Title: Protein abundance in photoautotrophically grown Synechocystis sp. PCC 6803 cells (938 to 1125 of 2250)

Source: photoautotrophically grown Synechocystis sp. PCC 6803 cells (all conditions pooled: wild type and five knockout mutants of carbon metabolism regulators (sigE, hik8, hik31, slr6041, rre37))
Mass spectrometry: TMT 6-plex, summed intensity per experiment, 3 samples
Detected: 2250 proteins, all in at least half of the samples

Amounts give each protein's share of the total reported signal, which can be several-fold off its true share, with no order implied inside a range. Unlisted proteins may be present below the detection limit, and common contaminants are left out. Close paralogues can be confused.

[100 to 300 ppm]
{"Gene": "accD", "Protein": "Acetyl-coenzyme A carboxylase carboxyl transferase subunit beta"}
{"Gene": "acsF1", "Protein": "Magnesium-protoporphyrin IX monomethyl ester [oxidative] cyclase 1"}
{"Gene": "cysE", "Protein": "Serine acetyltransferase"}
{"Gene": "sll0709", "Protein": "putative endonuclease"}
{"Gene": "sll0886", "Protein": "Sll0886 protein"}
{"Gene": "sll1220", "Protein": "putative diaphorase subunit of the bidirectional hydrogenase"}
{"Gene": "slr0427", "Protein": "CinA-like protein"}
{"Gene": "slr0912", "Protein": "unknown protein"}
{"Gene": "slr0930", "Protein": "Slr0930 protein"}
{"Gene": "slr0989", "Protein": "Probable transcriptional regulatory protein slr0989"}
{"Gene": "slr1070", "Protein": "unknown protein"}
{"Gene": "slr1240", "Protein": "unknown protein"}
{"Gene": "slr1266", "Protein": "Slr1266 protein"}

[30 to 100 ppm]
{"Gene or accession": "adk2", "Accession": "P72641", "Protein": "Adenylate kinase 2"}
{"Gene or accession": "aroE", "Accession": "P74591", "Protein": "Shikimate dehydrogenase (NADP(+))"}
{"Gene or accession": "arsC", "Accession": "P74313", "Protein": "Glutaredoxin arsenate reductase"}
{"Gene or accession": "bchE", "Accession": "Q55373", "Protein": "Anaerobic magnesium-protoporphyrin IX monomethyl ester cyclase"}
{"Gene or accession": "ccmK3", "Accession": "P73406", "Protein": "Carboxysome shell protein CcmK3"}
{"Gene or accession": "ccmP", "Accession": "Q55550", "Protein": "Carboxysome shell protein CcmP"}
{"Gene or accession": "clpX", "Accession": "Q55510", "Protein": "ATP-dependent Clp protease ATP-binding subunit ClpX"}
{"Gene or accession": "cmpB", "Accession": "Q55461", "Protein": "Bicarbonate transport system permease protein CmpB"}
{"Gene or accession": "crhR", "Accession": "Q55804", "Protein": "RNA helicase CrhR"}
{"Gene or accession": "era", "Accession": "Q55526", "Protein": "GTPase Era"}
{"Gene or accession": "fabH", "Accession": "P73951", "Protein": "Beta-ketoacyl-[acyl-carrier-protein] synthase III"}
{"Gene or accession": "fmt", "Accession": "Q55163", "Protein": "Methionyl-tRNA formyltransferase"}
{"Gene or accession": "fni", "Accession": "P74287", "Protein": "Isopentenyl-diphosphate delta-isomerase"}
{"Gene or accession": "ftrV", "Accession": "Q55781", "Protein": "Ferredoxin-thioredoxin reductase, variable chain"}
{"Gene or accession": "fumC", "Accession": "Q55674", "Protein": "Fumarate hydratase class II"}
{"Gene or accession": "gcvP", "Accession": "P74416", "Protein": "Glycine dehydrogenase (decarboxylating)"}
{"Gene or accession": "hisG", "Accession": "Q55503", "Protein": "ATP phosphoribosyltransferase"}
{"Gene or accession": "hisI", "Accession": "P74755", "Protein": "Histidine biosynthesis bifunctional protein HisIE"}
{"Gene or accession": "kaiB1", "Accession": "P74645", "Protein": "Circadian clock oscillator protein KaiB1"}
{"Gene or accession": "moeA", "Accession": "Q55368", "Protein": "Molybdopterin molybdenumtransferase"}
{"Gene or accession": "mutM", "Accession": "P74290", "Protein": "Formamidopyrimidine-DNA glycosylase"}
{"Gene or accession": "nhaS1", "Accession": "P73863", "Protein": "Low-affinity Na(+)/H(+) antiporter NhaS1"}
{"Gene or accession": "phrA", "Accession": "Q55081", "Protein": "Deoxyribodipyrimidine photo-lyase"}
{"Gene or accession": "pma1", "Accession": "P37367", "Protein": "Cation-transporting ATPase pma1"}
{"Gene or accession": "prmA", "Accession": "P73820", "Protein": "Ribosomal protein L11 methyltransferase"}
{"Gene or accession": "pyrB", "Accession": "P74163", "Protein": "Aspartate carbamoyltransferase catalytic subunit"}
{"Gene or accession": "pyrD", "Accession": "P74782", "Protein": "Dihydroorotate dehydrogenase (quinone)"}
{"Gene or accession": "pyrF", "Accession": "P73761", "Protein": "Orotidine 5'-phosphate decarboxylase"}
{"Gene or accession": "ribBA", "Accession": "P74104", "Protein": "Riboflavin biosynthesis protein RibBA"}
{"Gene or accession": "rnhA", "Accession": "Q55801", "Protein": "Ribonuclease HI"}
{"Gene or accession": "rpaA", "Accession": "Q55890", "Protein": "DNA-binding dual master transcriptional regulator RpaA"}
{"Gene or accession": "rsmH", "Accession": "P73460", "Protein": "Ribosomal RNA small subunit methyltransferase H"}
{"Gene or accession": "secY", "Accession": "P77964", "Protein": "Protein translocase subunit SecY"}
{"Gene or accession": "sepF", "Accession": "P73376", "Protein": "Cell division protein SepF"}
{"Gene or accession": "sll0038", "Accession": "sll0038", "Protein": "positive phototaxis protein, two-component response regulator PatA subfamily"}
{"Gene or accession": "sll0042", "Accession": "sll0042", "Protein": "methyl-accepting chemotaxis protein for positive phototaxis"}
{"Gene or accession": "sll0068", "Accession": "sll0068", "Protein": "unknown protein"}
{"Gene or accession": "sll0108", "Accession": "P54147", "Protein": "Putative ammonium transporter sll0108"}
{"Gene or accession": "sll0147", "Accession": "sll0147", "Protein": "Sll0147 protein"}
{"Gene or accession": "sll0167", "Accession": "sll0167", "Protein": "unknown protein"}
{"Gene or accession": "sll0188", "Accession": "sll0188", "Protein": "unknown protein"}
{"Gene or accession": "sll0207", "Accession": "sll0207", "Protein": "glucose-1-phosphate thymidylyltransferase"}
{"Gene or accession": "sll0222", "Accession": "sll0222", "Protein": "putative purple acid phosphatase"}
{"Gene or accession": "sll0260", "Accession": "P74409", "Protein": "UPF0053 protein sll0260"}
{"Gene or accession": "sll0301", "Accession": "sll0301", "Protein": "Sll0301 protein"}
{"Gene or accession": "sll0396", "Accession": "sll0396", "Protein": "two-component response regulator OmpR subfamily"}
{"Gene or accession": "sll0410", "Accession": "Q55116", "Protein": "Putative esterase sll0410"}
{"Gene or accession": "sll0441", "Accession": "sll0441", "Protein": "unknown protein"}
{"Gene or accession": "sll0443", "Accession": "sll0443", "Protein": "unknown protein"}
{"Gene or accession": "sll0450", "Accession": "sll0450", "Protein": "cytochrome b subunit of nitric oxide reductase"}
{"Gene or accession": "sll0456", "Accession": "sll0456", "Protein": "Sll0456 protein"}
{"Gene or accession": "sll0493", "Accession": "sll0493", "Protein": "Sll0493 protein"}
{"Gene or accession": "sll0558", "Accession": "P72583", "Protein": "Ycf53-like protein"}
{"Gene or accession": "sll0590", "Accession": "sll0590", "Protein": "unknown protein"}
{"Gene or accession": "sll0625", "Accession": "sll0625", "Protein": "unknown protein"}
{"Gene or accession": "sll0676", "Accession": "sll0676", "Protein": "Sll0676 protein"}
{"Gene or accession": "sll0723", "Accession": "sll0723", "Protein": "unknown protein"}
{"Gene or accession": "sll0740", "Accession": "sll0740", "Protein": "Sll0740 protein"}
{"Gene or accession": "sll0756", "Accession": "sll0756", "Protein": "unknown protein"}
{"Gene or accession": "sll0759", "Accession": "sll0759", "Protein": "ABC transporter ATP-binding protein"}
{"Gene or accession": "sll0813", "Accession": "sll0813", "Protein": "cytochrome c oxidase subunit II"}
{"Gene or accession": "sll0815", "Accession": "sll0815", "Protein": "unknown protein"}
{"Gene or accession": "sll0828", "Accession": "Q55424", "Protein": "Putative amidase"}
{"Gene or accession": "sll0858", "Accession": "sll0858", "Protein": "Sll0858 protein"}
{"Gene or accession": "sll0912", "Accession": "sll0912", "Protein": "ABC transporter ATP binding protein"}
{"Gene or accession": "sll0995", "Accession": "sll0995", "Protein": "Sll0995 protein"}
{"Gene or accession": "sll1023", "Accession": "sll1023", "Protein": "succinyl-CoA synthetase beta chain"}
{"Gene or accession": "sll1049", "Accession": "sll1049", "Protein": "Sll1049 protein"}
{"Gene or accession": "sll1054", "Accession": "sll1054", "Protein": "Sll1054 protein"}
{"Gene or accession": "sll1060", "Accession": "P72637", "Protein": "UPF0182 protein sll1060"}
{"Gene or accession": "sll1064", "Accession": "sll1064", "Protein": "Sll1064 protein"}
{"Gene or accession": "sll1151", "Accession": "sll1151", "Protein": "unknown protein"}
{"Gene or accession": "sll1224", "Accession": "sll1224", "Protein": "hydrogenase subunit of the bidirectional hydrogenase"}
{"Gene or accession": "sll1247", "Accession": "P45451", "Protein": "Uncharacterized protein sll1247"}
{"Gene or accession": "sll1292", "Accession": "sll1292", "Protein": "two-component response regulator CheY subfamily"}
{"Gene or accession": "sll1329", "Accession": "sll1329", "Protein": "inositol monophosphate family protein"}
{"Gene or accession": "sll1366", "Accession": "sll1366", "Protein": "putative SNF2 helicase"}
{"Gene or accession": "sll1367", "Accession": "sll1367", "Protein": "Sll1367 protein"}
{"Gene or accession": "sll1371", "Accession": "sll1371", "Protein": "cAMP receptor protein, essential for motility"}
{"Gene or accession": "sll1390", "Accession": "sll1390", "Protein": "Sll1390 protein"}
{"Gene or accession": "sll1424", "Accession": "sll1424", "Protein": "Sll1424 protein"}
{"Gene or accession": "sll1457", "Accession": "sll1457", "Protein": "probable glycosyltransferase"}
{"Gene or accession": "sll1515", "Accession": "sll1515", "Protein": "glutamine synthetase inactivating factor IF17"}
{"Gene or accession": "sll1532", "Accession": "sll1532", "Protein": "Sll1532 protein"}
{"Gene or accession": "sll1537", "Accession": "sll1537", "Protein": "similar to mutator MutT protein"}
{"Gene or accession": "sll1546", "Accession": "sll1546", "Protein": "exopolyphosphatase"}
{"Gene or accession": "sll1628", "Accession": "sll1628", "Protein": "Sll1628 protein"}
{"Gene or accession": "sll1636", "Accession": "sll1636", "Protein": "ferripyochelin binding protein"}
{"Gene or accession": "sll1687", "Accession": "sll1687", "Protein": "unknown protein"}
{"Gene or accession": "sll1713", "Accession": "sll1713", "Protein": "histidinol-phosphate aminotransferase"}
{"Gene or accession": "sll1783", "Accession": "P73602", "Protein": "Uncharacterized protein sll1783"}
{"Gene or accession": "sll1862", "Accession": "sll1862", "Protein": "unknown protein"}
{"Gene or accession": "sll1866", "Accession": "sll1866", "Protein": "L-threonylcarbamoyladenylate synthase"}
{"Gene or accession": "sll1940", "Accession": "sll1940", "Protein": "Sll1940 protein"}
{"Gene or accession": "sll1979", "Accession": "sll1979", "Protein": "Sll1979 protein"}
{"Gene or accession": "sll5059", "Accession": "sll5059", "Protein": "two-component response regulator"}
{"Gene or accession": "sll5075", "Accession": "sll5075", "Protein": "Sll5075 protein"}
{"Gene or accession": "sll6093", "Accession": "sll6093", "Protein": "chromosome partitioning protein, ParA family"}
{"Gene or accession": "sll8007", "Accession": "sll8007", "Protein": "unknown protein"}
{"Gene or accession": "slr0056", "Accession": "slr0056", "Protein": "chlorophyll a synthase"}
{"Gene or accession": "slr0110", "Accession": "slr0110", "Protein": "Slr0110 protein"}
{"Gene or accession": "slr0168", "Accession": "slr0168", "Protein": "unknown protein"}
{"Gene or accession": "slr0191", "Accession": "slr0191", "Protein": "amidase enhancer, periplasmic protein"}
{"Gene or accession": "slr0229", "Accession": "Q55702", "Protein": "Uncharacterized oxidoreductase slr0229"}
{"Gene or accession": "slr0242", "Accession": "slr0242", "Protein": "bacterioferritin comigratory protein homolog"}
{"Gene or accession": "slr0298", "Accession": "slr0298", "Protein": "FraH protein homolog"}
{"Gene or accession": "slr0376", "Accession": "slr0376", "Protein": "Slr0376 protein"}
{"Gene or accession": "slr0377", "Accession": "slr0377", "Protein": "unknown protein"}
{"Gene or accession": "slr0431", "Accession": "slr0431", "Protein": "Slr0431 protein"}
{"Gene or accession": "slr0480", "Accession": "slr0480", "Protein": "hypothetical protein YCF46"}
{"Gene or accession": "slr0502", "Accession": "slr0502", "Protein": "cobalamin synthesis protein cobW homolog"}
{"Gene or accession": "slr0518", "Accession": "slr0518", "Protein": "similar to alpha-L-arabinofuranosidase B"}
{"Gene or accession": "slr0534", "Accession": "slr0534", "Protein": "probable transglycosylase"}
{"Gene or accession": "slr0634", "Accession": "slr0634", "Protein": "unknown protein"}
{"Gene or accession": "slr0658", "Accession": "slr0658", "Protein": "unknown protein"}
{"Gene or accession": "slr0692", "Accession": "slr0692", "Protein": "hypothetical protein YCF45"}
{"Gene or accession": "slr0697", "Accession": "slr0697", "Protein": "5-oxoprolinase homolog"}
{"Gene or accession": "slr0729", "Accession": "P72673", "Protein": "Thylakoid-associated protein slr0729"}
{"Gene or accession": "slr0740", "Accession": "slr0740", "Protein": "Slr0740 protein"}
{"Gene or accession": "slr0765", "Accession": "slr0765", "Protein": "Slr0765 protein"}
{"Gene or accession": "slr0836", "Accession": "slr0836", "Protein": "dTDP-glucose 4,6-dehydratase"}
{"Gene or accession": "slr0869", "Accession": "slr0869", "Protein": "Slr0869 protein"}
{"Gene or accession": "slr0929", "Accession": "slr0929", "Protein": "chromosome partitioning protein, ParA family"}
{"Gene or accession": "slr0983", "Accession": "slr0983", "Protein": "glucose-1-phosphate cytidylyltransferase"}
{"Gene or accession": "slr1047", "Accession": "slr1047", "Protein": "hypothetical protein"}
{"Gene or accession": "slr1064", "Accession": "slr1064", "Protein": "probable glycosyltransferase"}
{"Gene or accession": "slr1072", "Accession": "slr1072", "Protein": "GDP-D-mannose dehydratase"}
{"Gene or accession": "slr1087", "Accession": "slr1087", "Protein": "Slr1087 protein"}
{"Gene or accession": "slr1100", "Accession": "slr1100", "Protein": "Slr1100 protein"}
{"Gene or accession": "slr1116", "Accession": "slr1116", "Protein": "Slr1116 protein"}
{"Gene or accession": "slr1178", "Accession": "slr1178", "Protein": "Slr1178 protein"}
{"Gene or accession": "slr1201", "Accession": "slr1201", "Protein": "urea transport system permease protein"}
{"Gene or accession": "slr1362", "Accession": "slr1362", "Protein": "Slr1362 protein"}
{"Gene or accession": "slr1416", "Accession": "slr1416", "Protein": "similar to MorR protein"}
{"Gene or accession": "slr1417", "Accession": "P72731", "Protein": "Uncharacterized protein slr1417"}
{"Gene or accession": "slr1434", "Accession": "slr1434", "Protein": "pyridine nucleotide transhydrogenase beta subunit"}
{"Gene or accession": "slr1444", "Accession": "slr1444", "Protein": "Slr1444 protein"}
{"Gene or accession": "slr1537", "Accession": "slr1537", "Protein": "unknown protein"}
{"Gene or accession": "slr1552", "Accession": "slr1552", "Protein": "unknown protein"}
{"Gene or accession": "slr1571", "Accession": "slr1571", "Protein": "unknown protein"}
{"Gene or accession": "slr1628", "Accession": "slr1628", "Protein": "Slr1628 protein"}
{"Gene or accession": "slr1629", "Accession": "P74346", "Protein": "Uncharacterized RNA pseudouridine synthase slr1629"}
{"Gene or accession": "slr1702", "Accession": "slr1702", "Protein": "Slr1702 protein"}
{"Gene or accession": "slr1742", "Accession": "slr1742", "Protein": "probable cobyric acid synthase"}
{"Gene or accession": "slr1816", "Accession": "slr1816", "Protein": "Slr1816 protein"}
{"Gene or accession": "slr1818", "Accession": "slr1818", "Protein": "Slr1818 protein"}
{"Gene or accession": "slr1837", "Accession": "slr1837", "Protein": "two-component system response regulator OmpR subfamily"}
{"Gene or accession": "slr1853", "Accession": "slr1853", "Protein": "carboxymuconolactone decarboxylase"}
{"Gene or accession": "slr1880", "Accession": "slr1880", "Protein": "Slr1880 protein"}
{"Gene or accession": "slr1897", "Accession": "slr1897", "Protein": "periplasmic sugar-binding protein of ABC transporter"}
{"Gene or accession": "slr1951", "Accession": "slr1951", "Protein": "Slr1951 protein"}
{"Gene or accession": "slr2017", "Accession": "slr2017", "Protein": "type 4 pilin-like protein, essential for motility"}
{"Gene or accession": "slr2084", "Accession": "slr2084", "Protein": "Slr2084 protein"}
{"Gene or accession": "slr2141", "Accession": "slr2141", "Protein": "Methylenetetrahydrofolate reductase"}
{"Gene or accession": "slr5051", "Accession": "slr5051", "Protein": "unknown protein"}
{"Gene or accession": "slr6095", "Accession": "slr6095", "Protein": "type I restriction-modification system, M subunit (fragment)"}
{"Gene or accession": "slr6110", "Accession": "slr6110", "Protein": "putative signalling protein"}
{"Gene or accession": "slr7061", "Accession": "slr7061", "Protein": "unknown protein"}
{"Gene or accession": "slr8015", "Accession": "slr8015", "Protein": "plasmid partitioning protein, ParA family"}
{"Gene or accession": "slr8023", "Accession": "slr8023", "Protein": "probable esterase"}
{"Gene or accession": "slr9201", "Accession": "slr9201", "Protein": "unknown protein"}
{"Gene or accession": "sml0011", "Accession": "sml0011", "Protein": "hypothetical protein"}
{"Gene or accession": "smpB", "Accession": "P74355", "Protein": "SsrA-binding protein"}
{"Gene or accession": "speB1", "Accession": "P72703", "Protein": "N(1)-aminopropylagmatine ureohydrolase"}
{"Gene or accession": "spkD", "Accession": "P54735", "Protein": "Serine/threonine-protein kinase D"}
{"Gene or accession": "ssl0410", "Accession": "ssl0410", "Protein": "unknown protein"}
{"Gene or accession": "ssl2009", "Accession": "P72752", "Protein": "Thylakoid membrane protein ssl2009"}
{"Gene or accession": "ssl3389", "Accession": "ssl3389", "Protein": "hypothetical protein"}
{"Gene or accession": "ssr0693", "Accession": "ssr0693", "Protein": "unknown protein"}
{"Gene or accession": "ssr2061", "Accession": "P73492", "Protein": "Probable glutaredoxin ssr2061"}
{"Gene or accession": "ssr2755", "Accession": "ssr2755", "Protein": "hypothetical protein"}
{"Gene or accession": "surE", "Accession": "P74709", "Protein": "5'-nucleotidase SurE"}
{"Gene or accession": "ureB", "Accession": "P74386", "Protein": "Urease subunit beta"}
{"Gene or accession": "ureG", "Accession": "P72955", "Protein": "Urease accessory protein UreG"}
{"Gene or accession": "uvrA", "Accession": "P73412", "Protein": "UvrABC system protein A"}